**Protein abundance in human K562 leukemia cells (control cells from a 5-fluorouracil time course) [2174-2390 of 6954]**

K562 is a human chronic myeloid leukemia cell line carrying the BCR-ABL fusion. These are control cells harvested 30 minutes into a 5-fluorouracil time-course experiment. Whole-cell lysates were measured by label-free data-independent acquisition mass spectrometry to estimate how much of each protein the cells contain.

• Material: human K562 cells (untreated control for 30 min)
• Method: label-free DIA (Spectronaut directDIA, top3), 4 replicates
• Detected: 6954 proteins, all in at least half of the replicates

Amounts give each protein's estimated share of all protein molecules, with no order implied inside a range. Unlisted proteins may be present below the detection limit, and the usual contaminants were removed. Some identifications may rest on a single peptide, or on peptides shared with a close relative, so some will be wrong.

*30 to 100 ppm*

| symbol | protein name |
| --- | --- |
| ADPRS | ADP-ribosylhydrolase ARH3 |
| AHCTF1 | Protein ELYS |
| AIF1L | Allograft inflammatory factor 1-like |
| ARF5 | ADP-ribosylation factor 5 |
| ARHGAP1 | Rho GTPase-activating protein 1 |
| ARID1A | AT-rich interactive domain-containing protein 1A |
| ASMTL | Probable bifunctional dTTP/UTP pyrophosphatase/methyltransferase protein |
| ATAD3B | ATPase family AAA domain-containing protein 3B |
| ATM | Serine-protein kinase ATM |
| ATP2C1 | Calcium-transporting ATPase type 2C member 1 |
| ATP6V1D | V-type proton ATPase subunit D |
| ATP6V1H | V-type proton ATPase subunit H |
| ATRAID | All-trans retinoic acid-induced differentiation factor |
| BCKDHB | 2-oxoisovalerate dehydrogenase subunit beta, mitochondrial |
| BNIP1 | Vesicle transport protein SEC20 |
| BRI3BP | BRI3-binding protein |
| C19orf25 | UPF0449 protein C19orf25 |
| CACHD1 | VWFA and cache domain-containing protein 1 |
| CBX1 | Chromobox protein homolog 1 |
| CCDC47 | PAT complex subunit CCDC47 |
| CCNB1 | G2/mitotic-specific cyclin-B1 |
| CDC23 | Cell division cycle protein 23 homolog |
| CDK5RAP3 | CDK5 regulatory subunit-associated protein 3 |
| CDK7 | Cyclin-dependent kinase 7 |
| CENPF | Centromere protein F |
| CIAO2B | Cytosolic iron-sulfur assembly component 2B |
| CNOT10 | CCR4-NOT transcription complex subunit 10 |
| CNOT3 | CCR4-NOT transcription complex subunit 3 |
| COX7A2L | Cytochrome c oxidase subunit 7A2-like, mitochondrial |
| CPPED1 | Serine/threonine-protein phosphatase CPPED1 |
| CPSF1 | Cleavage and polyadenylation specificity factor subunit 1 |
| CTNND1 | Catenin delta-1 |
| CYSTM1 | Cysteine-rich and transmembrane domain-containing protein 1 |
| DBN1 | Drebrin |
| DBNL | Drebrin-like protein |
| DDX24 | ATP-dependent RNA helicase DDX24 |
| DDX52 | Probable ATP-dependent RNA helicase DDX52 |
| DHODH | Dihydroorotate dehydrogenase (quinone), mitochondrial |
| DNAJC1 | DnaJ homolog subfamily C member 1 |
| DPM3 | Dolichol-phosphate mannosyltransferase subunit 3 |
| DUSP3 | Dual specificity protein phosphatase 3 |
| DYNLL1 | Dynein light chain 1, cytoplasmic |
| DYNLT1 | Dynein light chain Tctex-type 1 |
| EHD1 | EH domain-containing protein 1 |
| EHD3 | EH domain-containing protein 3 |
| EIF2B4 | Translation initiation factor eIF2B subunit delta |
| ELP2 | Elongator complex protein 2 |
| ELP3 | Elongator complex protein 3 |
| ERI3 | ERI1 exoribonuclease 3 |
| ESS2 | Splicing factor ESS-2 homolog |
| EXOSC1 | Exosome complex component CSL4 |
| FAM3A | Protein FAM3A |
| FERMT3 | Fermitin family homolog 3 |
| FN3K | Fructosamine-3-kinase |
| FNTA | Protein farnesyltransferase/geranylgeranyltransferase type-1 subunit alpha |
| FOXK1 | Forkhead box protein K1 |
| GALK2 | N-acetylgalactosamine kinase |
| GATA1 | Erythroid transcription factor |
| GBA1 | Lysosomal acid glucosylceramidase |
| GFUS | GDP-L-fucose synthase |
| GNAI3 | Guanine nucleotide-binding protein G(i) subunit alpha-3 |
| GNE | Bifunctional UDP-N-acetylglucosamine 2-epimerase/N-acetylmannosamine kinase |
| GRN | Progranulin |
| GTF2F1 | General transcription factor IIF subunit 1 |
| GTF3C4 | General transcription factor 3C polypeptide 4 |
| GTPBP1 | GTP-binding protein 1 |
| GTSF1 | Gametocyte-specific factor 1 |
| HBS1L | HBS1-like protein |
| HIC2 | Hypermethylated in cancer 2 protein |
| HMGB3 | High mobility group protein B3 |
| HTATSF1 | 17S U2 SnRNP complex component HTATSF1 |
| IK | Protein Red |
| ILVBL | 2-hydroxyacyl-CoA lyase 2 |
| IPO9 | Importin-9 |
| IQGAP2 | Ras GTPase-activating-like protein IQGAP2 |
| IRGQ | Immunity-related GTPase family Q protein |
| KIF22 | Kinesin-like protein KIF22 |
| KPNA1 | Importin subunit alpha-5 |
| LARS2 | Leucine--tRNA ligase, mitochondrial |
| MAGED2 | Melanoma-associated antigen D2 |
| MAK16 | Protein MAK16 homolog |
| MANBA | Beta-mannosidase |
| MEMO1 | Protein MEMO1 |
| METTL1 | tRNA (guanine-N(7)-)-methyltransferase |
| MMTAG2 | Multiple myeloma tumor-associated protein 2 |
| MPC1 | Mitochondrial pyruvate carrier 1 |
| MPG | DNA-3-methyladenine glycosylase |
| MRI1 | Methylthioribose-1-phosphate isomerase |
| MRPL17 | Large ribosomal subunit protein bL17m |
| MRPL2 | Large ribosomal subunit protein uL2m |
| MRPL23 | Large ribosomal subunit protein uL23m |
| MRPL44 | Large ribosomal subunit protein mL44 |
| MRPL49 | Large ribosomal subunit protein mL49 |
| MRPL53 | Large ribosomal subunit protein mL53 |
| MRPS24 | Small ribosomal subunit protein uS3m |
| MRRF | Ribosome-recycling factor, mitochondrial |
| MT1X | Metallothionein-1X |
| NCAPH | Condensin complex subunit 2 |
| NCLN | BOS complex subunit NCLN |
| NCOA5 | Nuclear receptor coactivator 5 |
| NELFCD | Negative elongation factor C/D |
| NFYB | Nuclear transcription factor Y subunit beta |
| NHLRC2 | NHL repeat-containing protein 2 |
| NIBAN2 | Protein Niban 2 |
| NIPSNAP1 | Protein NipSnap homolog 1 |
| NIT1 | Deaminated glutathione amidase |
| NOB1 | RNA-binding protein NOB1 |
| NOL11 | Nucleolar protein 11 |
| NR2C2AP | Nuclear receptor 2C2-associated protein |
| NRF1 | Nuclear respiratory factor 1 |
| NXF1 | Nuclear RNA export factor 1 |
| OGA | Protein O-GlcNAcase |
| OGFOD1 | Prolyl 3-hydroxylase OGFOD1 |
| ORC2 | Origin recognition complex subunit 2 |
| ORC5 | Origin recognition complex subunit 5 |
| OSGEP | tRNA N6-adenosine threonylcarbamoyltransferase |
| PAAF1 | Proteasomal ATPase-associated factor 1 |
| PAPOLA | Poly(A) polymerase alpha |
| PDK1 | [Pyruvate dehydrogenase (acetyl-transferring)] kinase isozyme 1, mitochondrial |
| PGM2L1 | Glucose 1,6-bisphosphate synthase |
| PHPT1 | 14 kDa phosphohistidine phosphatase |
| PIGS | GPI-anchor transamidase component PIGS |
| PIK3C3 | Phosphatidylinositol 3-kinase catalytic subunit type 3 |
| PLCH1 | 1-phosphatidylinositol 4,5-bisphosphate phosphodiesterase eta-1 |
| PLXNB2 | Plexin-B2 |
| PMS2P1 | Putative postmeiotic segregation increased 2-like protein 1 |
| POLE3 | DNA polymerase epsilon subunit 3 |
| POLR1A | DNA-directed RNA polymerase I subunit RPA1 |
| POLR3F | DNA-directed RNA polymerase III subunit RPC6 |
| PPIL4 | Peptidyl-prolyl cis-trans isomerase-like 4 |
| PPP1CC | Serine/threonine-protein phosphatase PP1-gamma catalytic subunit |
| PPP4R3A | Serine/threonine-protein phosphatase 4 regulatory subunit 3A |
| PPWD1 | Peptidylprolyl isomerase domain and WD repeat-containing protein 1 |
| PRMT3 | Protein arginine N-methyltransferase 3 |
| PRPF39 | Pre-mRNA-processing factor 39 |
| PRRC2A | Protein PRRC2A |
| PRSS21 | Testisin |
| PSME3IP1 | PSME3-interacting protein |
| PSME4 | Proteasome activator complex subunit 4 |
| PTK2 | Focal adhesion kinase 1 |
| PTP4A1 | Protein tyrosine phosphatase type IVA 1 |
| PUDP | Pseudouridine-5'-phosphatase |
| PUM2 | Pumilio homolog 2 |
| PURA | Transcriptional activator protein Pur-alpha |
| RAB3GAP2 | Rab3 GTPase-activating protein non-catalytic subunit |
| RAB6D | Ras-related protein Rab-6D |
| RAB8B | Ras-related protein Rab-8B |
| RAP2B | Ras-related protein Rap-2b |
| RBM34 | RNA-binding protein 34 |
| RDH13 | Retinol dehydrogenase 13 |
| RFC3 | Replication factor C subunit 3 |
| RNASEH2A | Ribonuclease H2 subunit A |
| RNF114 | E3 ubiquitin-protein ligase RNF114 |
| RNF181 | E3 ubiquitin-protein ligase RNF181 |
| RPF2 | Ribosome production factor 2 homolog |
| RPL37 | Large ribosomal subunit protein eL37 |
| RPTOR | Regulatory-associated protein of mTOR |
| RRAGC | Ras-related GTP-binding protein C |
| RRAS | Ras-related protein R-Ras |
| RTCA | RNA 3'-terminal phosphate cyclase |
| SARS2 | Serine--tRNA ligase, mitochondrial |
| SCP2 | Sterol carrier protein 2 |
| SCRIB | Protein scribble homolog |
| SEC16A | Protein transport protein Sec16A |
| SERF2 | Small EDRK-rich factor 2 |
| SKIC8 | Superkiller complex protein 8 |
| SLC25A20 | Mitochondrial carnitine/acylcarnitine carrier protein |
| SLC29A1 | Equilibrative nucleoside transporter 1 |
| SMAD2 | Mothers against decapentaplegic homolog 2 |
| SMARCE1 | SWI/SNF-related matrix-associated actin-dependent regulator of chromatin subfamily E member 1 |
| SNAP23 | Synaptosomal-associated protein 23 |
| SNX9 | Sorting nexin-9 |
| SOD2 | Superoxide dismutase [Mn], mitochondrial |
| SPAG17 | Sperm-associated antigen 17 |
| SPRYD4 | SPRY domain-containing protein 4 |
| SRCAP | Helicase SRCAP |
| STIM1 | Stromal interaction molecule 1 |
| STK24 | Serine/threonine-protein kinase 24 |
| TELO2 | Telomere length regulation protein TEL2 homolog |
| TES | Testin |
| TEX10 | Testis-expressed protein 10 |
| TFCP2 | Alpha-globin transcription factor CP2 |
| TOP2B | DNA topoisomerase 2-beta |
| TOP3B | DNA topoisomerase 3-beta-1 |
| TPP1 | Tripeptidyl-peptidase 1 |
| TRNT1 | CCA tRNA nucleotidyltransferase 1, mitochondrial |
| TXNDC9 | Thioredoxin domain-containing protein 9 |
| TXNL4A | Thioredoxin-like protein 4A |
| UBA3 | NEDD8-activating enzyme E1 catalytic subunit |
| UBE2G2 | Ubiquitin-conjugating enzyme E2 G2 |
| UBE2R2 | Ubiquitin-conjugating enzyme E2 R2 |
| UBR7 | Putative E3 ubiquitin-protein ligase UBR7 |
| UCHL3 | Ubiquitin carboxyl-terminal hydrolase isozyme L3 |
| UCK2 | Uridine-cytidine kinase 2 |
| UFM1 | Ubiquitin-fold modifier 1 |
| UNC45A | Protein unc-45 homolog A |
| UPF3B | Regulator of nonsense transcripts 3B |
| UQCC1 | Ubiquinol-cytochrome c reductase complex assembly factor 1 |
| UQCC6 | Ubiquinol-cytochrome c reductase complex assembly factor 6 |
| URM1 | Ubiquitin-related modifier 1 |
| USP9X | Ubiquitin carboxyl-terminal hydrolase 9X |
| VAMP7 | Vesicle-associated membrane protein 7 |
| VAMP8 | Vesicle-associated membrane protein 8 |
| VKORC1L1 | Vitamin K epoxide reductase complex subunit 1-like protein 1 |
| VPS25 | Vacuolar protein-sorting-associated protein 25 |
| VPS28 | Vacuolar protein sorting-associated protein 28 homolog |
| WASHC5 | WASH complex subunit 5 |
| WDR4 | tRNA (guanine-N(7)-)-methyltransferase non-catalytic subunit WDR4 |
| WDR46 | WD repeat-containing protein 46 |
| WDR75 | WD repeat-containing protein 75 |
| WNK1 | Serine/threonine-protein kinase WNK1 |
| XRN2 | 5'-3' exoribonuclease 2 |
| YME1L1 | ATP-dependent zinc metalloprotease YME1L1 |
| YTHDF2 | YTH domain-containing family protein 2 |
| ZC3H11A | Zinc finger CCCH domain-containing protein 11A |
| ZC3HC1 | Zinc finger C3HC-type protein 1 |
| ZMYM2 | Zinc finger MYM-type protein 2 |